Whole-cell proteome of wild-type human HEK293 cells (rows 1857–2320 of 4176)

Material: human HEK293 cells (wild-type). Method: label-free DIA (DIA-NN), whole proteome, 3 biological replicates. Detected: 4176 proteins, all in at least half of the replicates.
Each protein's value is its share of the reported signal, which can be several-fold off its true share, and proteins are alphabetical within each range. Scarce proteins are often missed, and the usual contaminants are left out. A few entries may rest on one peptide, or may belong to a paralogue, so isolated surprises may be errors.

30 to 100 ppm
AAAS (Aladin) [Q9NRG9]
ABT1 (Activator of basal transcription 1) [Q9ULW3]
ACADM (Medium-chain specific acyl-CoA dehydrogenase, mitochondrial) [P11310]
ACSL1 (Long-chain-fatty-acid--CoA ligase 1) [P33121]
ACSL4 (Long-chain-fatty-acid--CoA ligase 4) [O60488]
ACTL6B (Actin-like protein 6B) [O94805]
ACTR2 (Actin-related protein 2) [P61160]
ADRM1 (Proteasomal ubiquitin receptor ADRM1) [Q16186]
AGFG1 (Arf-GAP domain and FG repeat-containing protein 1) [P52594]
AGK (Acylglycerol kinase, mitochondrial) [Q53H12]
AKAP1 (A-kinase anchor protein 1, mitochondrial) [Q92667]
ALCAM (CD166 antigen) [Q13740]
ALDH4A1 (Delta-1-pyrroline-5-carboxylate dehydrogenase, mitochondrial) [P30038]
ALDOC (Fructose-bisphosphate aldolase C) [P09972]
ANKFY1 (Rabankyrin-5) [Q9P2R3]
AP1B1 (AP-1 complex subunit beta-1) [Q10567]
AP2A1 (AP-2 complex subunit alpha-1) [O95782]
AP3D1 (AP-3 complex subunit delta-1) [O14617]
AP3S1 (AP-3 complex subunit sigma-1) [Q92572]
APPL1 (DCC-interacting protein 13-alpha) [Q9UKG1]
ARAF (Serine/threonine-protein kinase A-Raf) [P10398]
ARF4 (ADP-ribosylation factor 4) [P18085]
ARF5 (ADP-ribosylation factor 5) [P84085]
ARFGAP3 (ADP-ribosylation factor GTPase-activating protein 3) [Q9NP61]
ARHGAP21 (Rho GTPase-activating protein 21) [Q5T5U3]
ARL14EP (ARL14 effector protein) [Q8N8R7]
ARL2 (ADP-ribosylation factor-like protein 2) [P36404]
ARL3 (ADP-ribosylation factor-like protein 3) [P36405]
ARMC1 (Armadillo repeat-containing protein 1) [Q9NVT9]
ATAD1 (Outer mitochondrial transmembrane helix translocase) [Q8NBU5]
ATL2 (Atlastin-2) [Q8NHH9]
ATOX1 (Copper transport protein ATOX1) [O00244]
ATP5F1C (ATP synthase F(1) complex subunit gamma, mitochondrial) [P36542]
ATP5MG (ATP synthase F(0) complex subunit g, mitochondrial) [O75964]
ATP5PB (ATP synthase peripheral stalk subunit b, mitochondrial) [P24539]
ATP5PF (ATP synthase peripheral stalk subunit F6, mitochondrial) [P18859]
ATP6V1E1 (V-type proton ATPase subunit E 1) [P36543]
AUP1 (Lipid droplet-regulating VLDL assembly factor AUP1) [Q9Y679]
B2M (Beta-2-microglobulin) [P61769]
BABAM1 (BRISC and BRCA1-A complex member 1) [Q9NWV8]
BAX (Apoptosis regulator BAX) [Q07812]
BCAS2 (Pre-mRNA-splicing factor SPF27) [O75934]
BCR (Breakpoint cluster region protein) [P11274]
BLOC1S1 (Biogenesis of lysosome-related organelles complex 1 subunit 1) [P78537]
BMS1 (Ribosome biogenesis protein BMS1 homolog) [Q14692]
BORCS6 (BLOC-1-related complex subunit 6) [Q96GS4]
BORCS8 (BLOC-1-related complex subunit 8) [Q96FH0]
BRD7 (Bromodomain-containing protein 7) [Q9NPI1]
BUD31 (Protein BUD31 homolog) [P41223]
CALM1 (Calmodulin-1) [P0DP23]
CAMSAP1 (Calmodulin-regulated spectrin-associated protein 1) [Q5T5Y3]
CASP8 (Caspase-8) [Q14790]
CBLL1 (E3 ubiquitin-protein ligase Hakai) [Q75N03]
CCDC137 (Coiled-coil domain-containing protein 137) [Q6PK04]
CCDC22 (Coiled-coil domain-containing protein 22) [O60826]
CCDC71L (Coiled-coil domain-containing protein 71L) [Q8N9Z2]
CCDC88A (Girdin) [Q3V6T2]
CCDC97 (Coiled-coil domain-containing protein 97) [Q96F63]
CCNB1 (G2/mitotic-specific cyclin-B1) [P14635]
CD47 (Leukocyte surface antigen CD47) [Q08722]
CDCA3 (Cell division cycle-associated protein 3) [Q99618]
CDK5RAP3 (CDK5 regulatory subunit-associated protein 3) [Q96JB5]
CDKN2AIP (CDKN2A-interacting protein) [Q9NXV6]
CETN2 (Centrin-2) [P41208]
CHAMP1 (Chromosome alignment-maintaining phosphoprotein 1) [Q96JM3]
CHCHD2 (Coiled-coil-helix-coiled-coil-helix domain-containing protein 2) [Q9Y6H1]
CHD8 (Chromodomain-helicase-DNA-binding protein 8) [Q9HCK8]
CHMP2A (Charged multivesicular body protein 2a) [O43633]
CHPF2 (Chondroitin sulfate glucuronyltransferase) [Q9P2E5]
CIAO1 (Probable cytosolic iron-sulfur protein assembly protein CIAO1) [O76071]
CIZ1 (Cip1-interacting zinc finger protein) [Q9ULV3]
CKAP2 (Cytoskeleton-associated protein 2) [Q8WWK9]
CKS1B (Cyclin-dependent kinases regulatory subunit 1) [P61024]
CLCC1 (Chloride channel CLIC-like protein 1) [Q96S66]
CLPB (Mitochondrial disaggregase) [Q9H078]
CNN2 (Calponin-2) [Q99439]
COL7A1 (Collagen alpha-1(VII) chain) [Q02388]
COMMD9 (COMM domain-containing protein 9) [Q9P000]
COPB1 (Coatomer subunit beta) [P53618]
COPE (Coatomer subunit epsilon) [O14579]
COPG2 (Coatomer subunit gamma-2) [Q9UBF2]
COPS8 (COP9 signalosome complex subunit 8) [Q99627]
CPSF1 (Cleavage and polyadenylation specificity factor subunit 1) [Q10570]
CRABP2 (Cellular retinoic acid-binding protein 2) [P29373]
CSNK1D (Casein kinase I isoform delta) [P48730]
CSRP1 (Cysteine and glycine-rich protein 1) [P21291]
CSTB (Cystatin-B) [P04080]
CTNNB1 (Catenin beta-1) [P35222]
CTR9 (RNA polymerase-associated protein CTR9 homolog) [Q6PD62]
CTSB (Cathepsin B) [P07858]
CTU1 (Cytoplasmic tRNA 2-thiolation protein 1) [Q7Z7A3]
CUSTOS (Protein CUSTOS) [Q96C57]
CYB5A (Cytochrome b5) [P00167]
DAPK3 (Death-associated protein kinase 3) [O43293]
DCAF8 (DDB1- and CUL4-associated factor 8) [Q5TAQ9]
DDA1 (DET1- and DDB1-associated protein 1) [Q9BW61]
DDB2 (DNA damage-binding protein 2) [Q92466]
DDT (D-dopachrome decarboxylase) [P30046]
DDX18 (ATP-dependent RNA helicase DDX18) [Q9NVP1]
DENR (Density-regulated protein) [O43583]
DHFR (Dihydrofolate reductase) [P00374]
DHX37 (Probable ATP-dependent RNA helicase DHX37) [Q8IY37]
DIAPH1 (Protein diaphanous homolog 1) [O60610]
DLG5 (Disks large homolog 5) [Q8TDM6]
DLST (Dihydrolipoyllysine-residue succinyltransferase component of 2-oxoglutarate dehydrogenase complex, mitochondrial) [P36957]
DNAJB11 (DnaJ homolog subfamily B member 11) [Q9UBS4]
DNAJC17 (DnaJ homolog subfamily C member 17) [Q9NVM6]
DNAJC7 (DnaJ homolog subfamily C member 7) [Q99615]
DNLZ (DNL-type zinc finger protein) [Q5SXM8]
DOK1 (Docking protein 1) [Q99704]
DPH5 (Diphthine methyl ester synthase) [Q9H2P9]
DPM3 (Dolichol-phosphate mannosyltransferase subunit 3) [Q9P2X0]
DR1 (Protein Dr1) [Q01658]
DRAP1 (Dr1-associated corepressor) [Q14919]
DSG2 (Desmoglein-2) [Q14126]
DUS3L (tRNA-dihydrouridine(47) synthase [NAD(P)(+)]-like) [Q96G46]
DUSP12 (Dual specificity protein phosphatase 12) [Q9UNI6]
DYNLL1 (Dynein light chain 1, cytoplasmic) [P63167]
ECH1 (Delta(3,5)-Delta(2,4)-dienoyl-CoA isomerase, mitochondrial) [Q13011]
ECPAS (Proteasome adapter and scaffold protein ECM29) [Q5VYK3]
EHHADH (Peroxisomal bifunctional enzyme) [Q08426]
EIPR1 (EARP and GARP complex-interacting protein 1) [Q53HC9]
ELF1 (ETS-related transcription factor Elf-1) [P32519]
ELL (RNA polymerase II elongation factor ELL) [P55199]
ELOA (Elongin-A) [Q14241]
EP300 (Histone acetyltransferase p300) [Q09472]
EP400 (E1A-binding protein p400) [Q96L91]
EPC1 (Enhancer of polycomb homolog 1) [Q9H2F5]
ERAL1 (GTPase Era, mitochondrial) [O75616]
ERBIN (Erbin) [Q96RT1]
ERH (Enhancer of rudimentary homolog) [P84090]
ESD (S-formylglutathione hydrolase) [P10768]
ESF1 (ESF1 homolog) [Q9H501]
EXOC1 (Exocyst complex component 1) [Q9NV70]
FAM114A2 (Protein FAM114A2) [Q9NRY5]
FAM120A (Constitutive coactivator of PPAR-gamma-like protein 1) [Q9NZB2]
FAM241B (Protein FAM241B) [Q96D05]
FAM3C (Protein FAM3C) [Q92520]
FAM83G (Protein FAM83G) [A6ND36]
FHL3 (Four and a half LIM domains protein 3) [Q13643]
FKBP8 (Peptidyl-prolyl cis-trans isomerase FKBP8) [Q14318]
FKRP (Ribitol 5-phosphate transferase FKRP) [Q9H9S5]
FLYWCH2 (FLYWCH family member 2) [Q96CP2]
FOXK1 (Forkhead box protein K1) [P85037]
FOXK2 (Forkhead box protein K2) [Q01167]
FYCO1 (FYVE and coiled-coil domain-containing protein 1) [Q9BQS8]
GALK1 (Galactokinase) [P51570]
GATD1 (Glutamine amidotransferase-like class 1 domain-containing protein 1) [Q8NB37]
GDI1 (Rab GDP dissociation inhibitor alpha) [P31150]
GGCT (Gamma-glutamylcyclotransferase) [O75223]
GIPC1 (PDZ domain-containing protein GIPC1) [O14908]
GLA (Alpha-galactosidase A) [P06280]
GLI2 (Zinc finger protein GLI2) [P10070]
GNB4 (Guanine nucleotide-binding protein subunit beta-4) [Q9HAV0]
GOLGA1 (Golgin subfamily A member 1) [Q92805]
GOLGA5 (Golgin subfamily A member 5) [Q8TBA6]
GPAA1 (GPI-anchor transamidase component GPAA1) [O43292]
GPS1 (COP9 signalosome complex subunit 1) [Q13098]
GPT2 (Alanine aminotransferase 2) [Q8TD30]
GRB10 (Growth factor receptor-bound protein 10) [Q13322]
GREB1 (Protein GREB1) [Q4ZG55]
GSPT1 (Eukaryotic peptide chain release factor GTP-binding subunit ERF3A) [P15170]
GTF2B (Transcription initiation factor IIB) [Q00403]
GTF3C3 (General transcription factor 3C polypeptide 3) [Q9Y5Q9]
GTSE1 (G2 and S phase-expressed protein 1) [Q9NYZ3]
GYS1 (Glycogen [starch] synthase, muscle) [P13807]
HAT1 (Histone acetyltransferase type B catalytic subunit) [O14929]
HDAC1 (Histone deacetylase 1) [Q13547]
HEBP2 (Heme-binding protein 2) [Q9Y5Z4]
HELZ (Probable helicase with zinc finger domain) [P42694]
HERC2 (E3 ubiquitin-protein ligase HERC2) [O95714]
HMGB3 (High mobility group protein B3) [O15347]
HNRNPCL1 (Heterogeneous nuclear ribonucleoprotein C-like 1) [O60812]
HPS6 (BLOC-2 complex member HPS6) [Q86YV9]
HSD17B10 (3-hydroxyacyl-CoA dehydrogenase type-2) [Q99714]
HSD17B8 ((3R)-3-hydroxyacyl-CoA dehydrogenase) [Q92506]
HSP90AB2P (Putative heat shock protein HSP 90-beta 2) [Q58FF8]
IFT27 (Intraflagellar transport protein 27 homolog) [Q9BW83]
IKBIP (Inhibitor of nuclear factor kappa-B kinase-interacting protein) [Q70UQ0]
IKBKG (NF-kappa-B essential modulator) [Q9Y6K9]
ILK (Scaffold protein ILK) [Q13418]
IMPDH1 (Inosine-5'-monophosphate dehydrogenase 1) [P20839]
INTS7 (Integrator complex subunit 7) [Q9NVH2]
IPO5 (Importin-5) [O00410]
IRF2BP1 (Interferon regulatory factor 2-binding protein 1) [Q8IU81]
ISCA2 (Iron-sulfur cluster assembly 2 homolog, mitochondrial) [Q86U28]
ITGA6 (Integrin alpha-6) [P23229]
ITPRID2 (Protein ITPRID2) [P28290]
JAM3 (Junctional adhesion molecule C) [Q9BX67]
JPT1 (Jupiter microtubule associated homolog 1) [Q9UK76]
KAT7 (Histone acetyltransferase KAT7) [O95251]
KCTD15 (BTB/POZ domain-containing protein KCTD15) [Q96SI1]
KIF5C (Kinesin heavy chain isoform 5C) [O60282]
KMT2A (Histone-lysine N-methyltransferase 2A) [Q03164]
KMT2D (Histone-lysine N-methyltransferase 2D) [O14686]
KNSTRN (Small kinetochore-associated protein) [Q9Y448]
KYAT3 (Kynurenine--oxoglutarate transaminase 3) [Q6YP21]
LACTB2 (Endoribonuclease LACTB2) [Q53H82]
LAMB2 (Laminin subunit beta-2) [P55268]
LATS1 (Serine/threonine-protein kinase LATS1) [O95835]
LEMD2 (LEM domain-containing protein 2) [Q8NC56]
LENG1 (Leukocyte receptor cluster member 1) [Q96BZ8]
LIG3 (DNA ligase 3) [P49916]
LMF2 (Lipase maturation factor 2) [Q9BU23]
LMO7 (LIM domain only protein 7) [Q8WWI1]
LRBA (Lipopolysaccharide-responsive and beige-like anchor protein) [P50851]
LSM14B (Protein LSM14 homolog B) [Q9BX40]
LSM6 (U6 snRNA-associated Sm-like protein LSm6) [P62312]
LSR (Lipolysis-stimulated lipoprotein receptor) [Q86X29]
LSS (Lanosterol synthase) [P48449]
LZTFL1 (Leucine zipper transcription factor-like protein 1) [Q9NQ48]
MAPK1 (Mitogen-activated protein kinase 1) [P28482]
ME1 (NADP-dependent malic enzyme) [P48163]
MEAF6 (Chromatin modification-related protein MEAF6) [Q9HAF1]
MED10 (Mediator of RNA polymerase II transcription subunit 10) [Q9BTT4]
MED26 (Mediator of RNA polymerase II transcription subunit 26) [O95402]
MED30 (Mediator of RNA polymerase II transcription subunit 30) [Q96HR3]
MGA (MAX gene-associated protein) [Q8IWI9]
MGST1 (Microsomal glutathione S-transferase 1) [P10620]
MIA3 (Transport and Golgi organization protein 1 homolog) [Q5JRA6]
MICALL1 (MICAL-like protein 1) [Q8N3F8]
MOB1B (MOB kinase activator 1B) [Q7L9L4]
MOCS3 (Adenylyltransferase and sulfurtransferase MOCS3) [O95396]
MORF4L1 (Mortality factor 4-like protein 1) [Q9UBU8]
MPHOSPH8 (M-phase phosphoprotein 8) [Q99549]
MPRIP (Myosin phosphatase Rho-interacting protein) [Q6WCQ1]
MPZL1 (Myelin protein zero-like protein 1) [O95297]
MRPL11 (Large ribosomal subunit protein uL11m) [Q9Y3B7]
MRPL16 (Large ribosomal subunit protein uL16m) [Q9NX20]
MRPL27 (Large ribosomal subunit protein bL27m) [Q9P0M9]
MRPL38 (Large ribosomal subunit protein mL38) [Q96DV4]
MRPL41 (Large ribosomal subunit protein mL41) [Q8IXM3]
MRPS17 (Small ribosomal subunit protein uS17m) [Q9Y2R5]
MRPS27 (Small ribosomal subunit protein mS27) [Q92552]
MSRB2 (Methionine-R-sulfoxide reductase B2, mitochondrial) [Q9Y3D2]
MTA1 (Metastasis-associated protein MTA1) [Q13330]
MTHFD1L (Monofunctional C1-tetrahydrofolate synthase, mitochondrial) [Q6UB35]
MTMR12 (Myotubularin-related protein 12) [Q9C0I1]
MTMR6 (Phosphatidylinositol-3,5-bisphosphate 3-phosphatase MTMR6) [Q9Y217]
MTX1 (Metaxin-1) [Q13505]
MVD (Diphosphomevalonate decarboxylase) [P53602]
MYDGF (Myeloid-derived growth factor) [Q969H8]
MYEF2 (Myelin expression factor 2) [Q9P2K5]
MYH7B (Myosin-7B) [A7E2Y1]
MYOF (Myoferlin) [Q9NZM1]
MZT2B (Mitotic-spindle organizing protein 2B) [Q6NZ67]
NAE1 (NEDD8-activating enzyme E1 regulatory subunit) [Q13564]
NBN (Nibrin) [O60934]
NCAPD3 (Condensin-2 complex subunit D3) [P42695]
NCOR1 (Nuclear receptor corepressor 1) [O75376]
NCOR2 (Nuclear receptor corepressor 2) [Q9Y618]
NDC1 (Nucleoporin NDC1) [Q9BTX1]
NDRG2 (Protein NDRG2) [Q9UN36]
NDUFA13 (NADH dehydrogenase [ubiquinone] 1 alpha subcomplex subunit 13) [Q9P0J0]
NDUFB10 (NADH dehydrogenase [ubiquinone] 1 beta subcomplex subunit 10) [O96000]
NDUFB8 (NADH dehydrogenase [ubiquinone] 1 beta subcomplex subunit 8, mitochondrial) [O95169]
NDUFS3 (NADH dehydrogenase [ubiquinone] iron-sulfur protein 3, mitochondrial) [O75489]
NECAP1 (Adaptin ear-binding coat-associated protein 1) [Q8NC96]
NEK4 (Serine/threonine-protein kinase Nek4) [P51957]
NEMF (Ribosome quality control complex subunit NEMF) [O60524]
NES (Nestin) [P48681]
NEU1 (Sialidase-1) [Q99519]
NFATC2IP (NFATC2-interacting protein) [Q8NCF5]
NIF3L1 (NIF3-like protein 1) [Q9GZT8]
NIFK (MKI67 FHA domain-interacting nucleolar phosphoprotein) [Q9BYG3]
NIT1 (Deaminated glutathione amidase) [Q86X76]
NOC2L (Nucleolar complex protein 2 homolog) [Q9Y3T9]
NOP10 (H/ACA ribonucleoprotein complex subunit 3) [Q9NPE3]
NOSIP (Nitric oxide synthase-interacting protein) [Q9Y314]
NUDCD1 (NudC domain-containing protein 1) [Q96RS6]
NUDT9 (ADP-ribose pyrophosphatase, mitochondrial) [Q9BW91]
NUP160 (Nuclear pore complex protein Nup160) [Q12769]
NUP205 (Nuclear pore complex protein Nup205) [Q92621]
NYNRIN (Protein NYNRIN) [Q9P2P1]
OCLN (Occludin) [Q16625]
OGT (UDP-N-acetylglucosamine--peptide N-acetylglucosaminyltransferase 110 kDa subunit) [O15294]
OPA1 (Dynamin-like GTPase OPA1, mitochondrial) [O60313]
OSGEP (tRNA N6-adenosine threonylcarbamoyltransferase) [Q9NPF4]
P4HA1 (Prolyl 4-hydroxylase subunit alpha-1) [P13674]
PAFAH1B3 (Platelet-activating factor acetylhydrolase IB subunit alpha1) [Q15102]
PARN (Poly(A)-specific ribonuclease PARN) [O95453]
PATL1 (Protein PAT1 homolog 1) [Q86TB9]
PAWR (PRKC apoptosis WT1 regulator protein) [Q96IZ0]
PAXX (Protein PAXX) [Q9BUH6]
PDCD2 (Programmed cell death protein 2) [Q16342]
PDCD4 (Programmed cell death protein 4) [Q53EL6]
PDHA1 (Pyruvate dehydrogenase E1 component subunit alpha, somatic form, mitochondrial) [P08559]
PDZD4 (PDZ domain-containing protein 4) [Q76G19]
PEX14 (Peroxisomal membrane protein PEX14) [O75381]
PFDN5 (Prefoldin subunit 5) [Q99471]
PHF10 (PHD finger protein 10) [Q8WUB8]
PHF6 (PHD finger protein 6) [Q8IWS0]
PKP4 (Plakophilin-4) [Q99569]
PLCB3 (1-phosphatidylinositol 4,5-bisphosphate phosphodiesterase beta-3) [Q01970]
PLEKHA5 (Pleckstrin homology domain-containing family A member 5) [Q9HAU0]
PLOD1 (Procollagen-lysine,2-oxoglutarate 5-dioxygenase 1) [Q02809]
PLOD3 (Multifunctional procollagen lysine hydroxylase and glycosyltransferase LH3) [O60568]
PLPBP (Pyridoxal phosphate homeostasis protein) [O94903]
PLS1 (Plastin-1) [Q14651]
POGLUT1 (Protein O-glucosyltransferase 1) [Q8NBL1]
POLE (DNA polymerase epsilon catalytic subunit A) [Q07864]
POLE3 (DNA polymerase epsilon subunit 3) [Q9NRF9]
POLG (DNA polymerase subunit gamma-1) [P54098]
POLR3K (DNA-directed RNA polymerase III subunit RPC10) [Q9Y2Y1]
POP1 (Ribonucleases P/MRP protein subunit POP1) [Q99575]
PPAN (Suppressor of SWI4 1 homolog) [Q9NQ55]
PPID (Peptidyl-prolyl cis-trans isomerase D) [Q08752]
PPIP5K2 (Inositol hexakisphosphate and diphosphoinositol-pentakisphosphate kinase 2) [O43314]
PPP1R12C (Protein phosphatase 1 regulatory subunit 12C) [Q9BZL4]
PPP1R13L (RelA-associated inhibitor) [Q8WUF5]
PPP1R21 (Protein phosphatase 1 regulatory subunit 21) [Q6ZMI0]
PPP2R1B (Serine/threonine-protein phosphatase 2A 65 kDa regulatory subunit A beta isoform) [P30154]
PPP2R5D (Serine/threonine-protein phosphatase 2A 56 kDa regulatory subunit delta isoform) [Q14738]
PPT1 (Palmitoyl-protein thioesterase 1) [P50897]
PRCP (Lysosomal Pro-X carboxypeptidase) [P42785]
PRDX2 (Peroxiredoxin-2) [P32119]
PRIM1 (DNA primase small subunit) [P49642]
PRKAA1 (5'-AMP-activated protein kinase catalytic subunit alpha-1) [Q13131]
PRKAR1A (cAMP-dependent protein kinase type I-alpha regulatory subunit) [P10644]
PRKCQ (Protein kinase C theta type) [Q04759]
PRKRA (Interferon-inducible double-stranded RNA-dependent protein kinase activator A) [O75569]
PRPF40A (Pre-mRNA-processing factor 40 homolog A) [O75400]
PSAP (Prosaposin) [P07602]
PSIP1 (PC4 and SFRS1-interacting protein) [O75475]
PSMB1 (Proteasome subunit beta type-1) [P20618]
PSMB4 (Proteasome subunit beta type-4) [P28070]
PSMB5 (Proteasome subunit beta type-5) [P28074]
PSMD12 (26S proteasome non-ATPase regulatory subunit 12) [O00232]
PSMG2 (Proteasome assembly chaperone 2) [Q969U7]
PTPN23 (Tyrosine-protein phosphatase non-receptor type 23) [Q9H3S7]
PTPN9 (Tyrosine-protein phosphatase non-receptor type 9) [P43378]
QRICH1 (Transcriptional regulator QRICH1) [Q2TAL8]
R3HCC1L (Coiled-coil domain-containing protein R3HCC1L) [Q7Z5L2]
RAB10 (Ras-related protein Rab-10) [P61026]
RAB3D (Ras-related protein Rab-3D) [O95716]
RAB5C (Ras-related protein Rab-5C) [P51148]
RABEP1 (Rab GTPase-binding effector protein 1) [Q15276]
RABEPK (Rab9 effector protein with kelch motifs) [Q7Z6M1]
RABL3 (Rab-like protein 3) [Q5HYI8]
RAC2 (Ras-related C3 botulinum toxin substrate 2) [P15153]
RALA (Ras-related protein Ral-A) [P11233]
RASAL2 (Ras GTPase-activating protein nGAP) [Q9UJF2]
RBMX (RNA-binding motif protein, X chromosome) [P38159]
RCL1 (RNA 3'-terminal phosphate cyclase-like protein) [Q9Y2P8]
RDX (Radixin) [P35241]
REEP4 (Receptor expression-enhancing protein 4) [Q9H6H4]
REPS1 (RalBP1-associated Eps domain-containing protein 1) [Q96D71]
RMDN3 (Regulator of microtubule dynamics protein 3) [Q96TC7]
RNF169 (E3 ubiquitin-protein ligase RNF169) [Q8NCN4]
RNF214 (RING finger protein 214) [Q8ND24]
RNF220 (E3 ubiquitin-protein ligase RNF220) [Q5VTB9]
ROCK1 (Rho-associated protein kinase 1) [Q13464]
ROCK2 (Rho-associated protein kinase 2) [O75116]
RPF2 (Ribosome production factor 2 homolog) [Q9H7B2]
RPL7L1 (Ribosomal protein uL30-like) [Q6DKI1]
RPP38 (Ribonuclease P protein subunit p38) [P78345]
RPS15 (Small ribosomal subunit protein uS19) [P62841]
RPS6KB1 (Ribosomal protein S6 kinase beta-1) [P23443]
RRP1 (Ribosomal RNA processing protein 1 homolog A) [P56182]
RRS1 (Ribosome biogenesis regulatory protein homolog) [Q15050]
RUFY1 (RUN and FYVE domain-containing protein 1) [Q96T51]
S100A10 (Protein S100-A10) [P60903]
SAP130 (Histone deacetylase complex subunit SAP130) [Q9H0E3]
SARS2 (Serine--tRNA ligase, mitochondrial) [Q9NP81]
SCAMP2 (Secretory carrier-associated membrane protein 2) [O15127]
SCO2 (Protein SCO2 homolog, mitochondrial) [O43819]
SELENBP1 (Methanethiol oxidase) [Q13228]
SEPTIN7 (Septin-7) [Q16181]
SERPINB7 (Serpin B7) [O75635]
SF3A2 (Splicing factor 3A subunit 2) [Q15428]
SFSWAP (Splicing factor, suppressor of white-apricot homolog) [Q12872]
SHMT1 (Serine hydroxymethyltransferase, cytosolic) [P34896]
SKIC3 (Superkiller complex protein 3) [Q6PGP7]
SLAIN1 (SLAIN motif-containing protein 1) [Q8ND83]
SLC12A2 (Solute carrier family 12 member 2) [P55011]
SLC25A10 (Mitochondrial dicarboxylate carrier) [Q9UBX3]
SLC25A22 (Mitochondrial glutamate carrier 1) [Q9H936]
SLC35B2 (Adenosine 3'-phospho 5'-phosphosulfate transporter 1) [Q8TB61]
SLC35F6 (Solute carrier family 35 member F6) [Q8N357]
SMARCE1 (SWI/SNF-related matrix-associated actin-dependent regulator of chromatin subfamily E member 1) [Q969G3]
SMTN (Smoothelin) [P53814]
SNX1 (Sorting nexin-1) [Q13596]
SNX27 (Sorting nexin-27) [Q96L92]
SNX6 (Sorting nexin-6) [Q9UNH7]
SPAG7 (Sperm-associated antigen 7) [O75391]
SPCS2 (Signal peptidase complex subunit 2) [Q15005]
SPINDOC (Spindlin interactor and repressor of chromatin-binding protein) [Q9BUA3]
SPNS1 (Protein spinster homolog 1) [Q9H2V7]
SPR (Sepiapterin reductase) [P35270]
SPTBN2 (Spectrin beta chain, non-erythrocytic 2) [O15020]
SREBF2 (Sterol regulatory element-binding protein 2) [Q12772]
SRP14 (Signal recognition particle 14 kDa protein) [P37108]
SRPK2 (SRSF protein kinase 2) [P78362]
SRXN1 (Sulfiredoxin-1) [Q9BYN0]
SSR1 (Translocon-associated protein subunit alpha) [P43307]
SSR3 (Translocon-associated protein subunit gamma) [Q9UNL2]
STOML2 (Stomatin-like protein 2, mitochondrial) [Q9UJZ1]
STX3 (Syntaxin-3) [Q13277]
STX5 (Syntaxin-5) [Q13190]
STX8 (Syntaxin-8) [Q9UNK0]
SUGP1 (SURP and G-patch domain-containing protein 1) [Q8IWZ8]
SUGP2 (SURP and G-patch domain-containing protein 2) [Q8IX01]
SUPT5H (Transcription elongation factor SPT5) [O00267]
SURF2 (Surfeit locus protein 2) [Q15527]
SURF4 (Surfeit locus protein 4) [O15260]
TAB1 (TGF-beta-activated kinase 1 and MAP3K7-binding protein 1) [Q15750]
TANC1 (Protein TANC1) [Q9C0D5]
TASOR (Protein TASOR) [Q9UK61]
TBC1D15 (TBC1 domain family member 15) [Q8TC07]
TBCC (Tubulin-specific chaperone C) [Q15814]
TCF20 (Transcription factor 20) [Q9UGU0]
TDRD3 (Tudor domain-containing protein 3) [Q9H7E2]
TEX264 (Testis-expressed protein 264) [Q9Y6I9]
TFG (Protein TFG) [Q92734]
THUMPD3 (tRNA (guanine(6)-N(2))-methyltransferase THUMP3) [Q9BV44]
TIMM13 (Mitochondrial import inner membrane translocase subunit Tim13) [Q9Y5L4]
TIMM23 (Mitochondrial import inner membrane translocase subunit Tim23) [O14925]
TIMM50 (Mitochondrial import inner membrane translocase subunit TIM50) [Q3ZCQ8]
TIMM8A (Mitochondrial import inner membrane translocase subunit Tim8 A) [O60220]
TIPRL (TIP41-like protein) [O75663]
TLE5 (TLE family member 5) [Q08117]
TMCO1 (Calcium load-activated calcium channel) [Q9UM00]
TMED4 (Transmembrane emp24 domain-containing protein 4) [Q7Z7H5]
TMEM223 (Transmembrane protein 223) [A0PJW6]
TMX2 (Thioredoxin-related transmembrane protein 2) [Q9Y320]
TOP2B (DNA topoisomerase 2-beta) [Q02880]
TPD52L2 (Tumor protein D54) [O43399]
TRIOBP (TRIO and F-actin-binding protein) [Q9H2D6]
TRIP13 (Pachytene checkpoint protein 2 homolog) [Q15645]
TRMU (Mitochondrial tRNA-specific 2-thiouridylase 1) [O75648]
TSC2 (Tuberin) [P49815]
TSC22D2 (TSC22 domain family protein 2) [O75157]
TSC22D4 (TSC22 domain family protein 4) [Q9Y3Q8]
TSR1 (Pre-rRNA-processing protein TSR1 homolog) [Q2NL82]
TUBB4A (Tubulin beta-4A chain) [P04350]
TUT4 (Terminal uridylyltransferase 4) [Q5TAX3]
TYMS (Thymidylate synthase) [P04818]
UBAP2L (Ubiquitin-associated protein 2-like) [Q14157]
UBE2K (Ubiquitin-conjugating enzyme E2 K) [P61086]
UBE2Z (Ubiquitin-conjugating enzyme E2 Z) [Q9H832]
UBE3A (Ubiquitin-protein ligase E3A) [Q05086]
UCHL3 (Ubiquitin carboxyl-terminal hydrolase isozyme L3) [P15374]
UMPS (Uridine 5'-monophosphate synthase) [P11172]
UPP1 (Uridine phosphorylase 1) [Q16831]
UQCRB (Cytochrome b-c1 complex subunit 7) [P14927]
USP47 (Ubiquitin carboxyl-terminal hydrolase 47) [Q96K76]
USP8 (Ubiquitin carboxyl-terminal hydrolase 8) [P40818]
UTP18 (U3 small nucleolar RNA-associated protein 18 homolog) [Q9Y5J1]
VAPB (Vesicle-associated membrane protein-associated protein B/C) [O95292]
VASP (Vasodilator-stimulated phosphoprotein) [P50552]
VCPIP1 (Deubiquitinating protein VCPIP1) [Q96JH7]
VPS51 (Vacuolar protein sorting-associated protein 51 homolog) [Q9UID3]
WASHC1 (WASH complex subunit 1) [A8K0Z3]
WBP2 (WW domain-binding protein 2) [Q969T9]
WDR24 (GATOR2 complex protein WDR24) [Q96S15]
WDR36 (WD repeat-containing protein 36) [Q8NI36]
WDR73 (Integrator complex assembly factor WDR73) [Q6P4I2]
XPO7 (Exportin-7) [Q9UIA9]
ZC2HC1A (Zinc finger C2HC domain-containing protein 1A) [Q96GY0]
ZFY (Zinc finger Y-chromosomal protein) [P08048]
ZHX2 (Zinc fingers and homeoboxes protein 2) [Q9Y6X8]
ZNF526 (Zinc finger protein 526) [Q8TF50]
ZNF622 (Cytoplasmic 60S subunit biogenesis factor ZNF622) [Q969S3]
ZNF771 (Zinc finger protein 771) [Q7L3S4]